**Hordeum vulgare A0A287RGR7 (Uncharacterized protein)**

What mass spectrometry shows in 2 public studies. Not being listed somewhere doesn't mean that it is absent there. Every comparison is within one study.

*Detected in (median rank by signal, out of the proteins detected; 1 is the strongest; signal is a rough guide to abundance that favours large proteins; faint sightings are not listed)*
- root — no. 590 of 1900 (1 study)
- root tip — no. 880 of 3900 (1 study)
- shoot — no. 770 of 1800 (1 study)